# Dio1 (Type I iodothyronine deiodinase), Rattus norvegicus [P24389]

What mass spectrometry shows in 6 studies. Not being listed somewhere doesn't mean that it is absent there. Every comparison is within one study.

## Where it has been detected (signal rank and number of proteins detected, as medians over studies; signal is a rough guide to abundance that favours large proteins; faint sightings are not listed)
glomerulus	#900 of 6200 (1 study)
kidney tubules	#1200 of 5900 (1 study)
liver	#2800 of 5900 (2 studies, 2100 to 3400)
kidney	#3600 of 7600 (2 studies, 3500 to 3800)

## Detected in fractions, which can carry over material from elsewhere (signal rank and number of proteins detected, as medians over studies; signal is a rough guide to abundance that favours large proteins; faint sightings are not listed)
liver, microsomes	#1300 of 5400 (1 study)

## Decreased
colonic epithelial cells isolated from male Wistar Munich rats; bile acid diet (1% w/w, 10 days) vs control diet: 1.7-fold (n=5)